## PRI2 DNA primase large subunit in Saccharomyces cerevisiae [P20457]

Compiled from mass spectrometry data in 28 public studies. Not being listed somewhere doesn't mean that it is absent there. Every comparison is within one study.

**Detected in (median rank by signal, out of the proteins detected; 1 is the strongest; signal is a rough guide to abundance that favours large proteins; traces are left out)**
• cultured cells  no. 2200 of 3900 (24 studies, middle half 1600 to 2500)

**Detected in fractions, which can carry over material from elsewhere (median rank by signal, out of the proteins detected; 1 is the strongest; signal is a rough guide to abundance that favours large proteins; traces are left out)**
• cultured cells, chromatin  no. 660 of 4600 (1 study)
• cultured cells, 12,000 g pellet  no. 940 of 3600 (1 study)
• cultured cells, 24,000 g pellet  no. 960 of 3400 (1 study)

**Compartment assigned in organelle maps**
• nucleus  yeast cells

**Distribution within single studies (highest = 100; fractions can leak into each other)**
• fractions of cultured cells: 12,000 g pellet 100, 6,000 g pellet 99, 24,000 g pellet 91, 78,000 g pellet 66, down to cytosol 3

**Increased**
• whole-cell extract of alpha-factor G1-arrested Saccharomyces cerevisiae cells | Zeocin vs untreated, in arp8 deletion cells | 1.4-fold (n=3)
• Saccharomyces cerevisiae cells | 2 h recovery vs YPE growth, wild type | 1.9-fold (n=3)

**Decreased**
• soluble fraction of Saccharomyces cerevisiae cultures | 46 °C for 10 min vs 25 °C | quantified only in 25 °C (n=3)
• soluble fraction of Saccharomyces cerevisiae cultures | 46 °C for 30 min vs 25 °C | quantified only in 25 °C (n=3)
• Saccharomyces cerevisiae BY4741 cells | 2 h glycerol at 37°C vs glucose, wild type | 1.9-fold (n=4)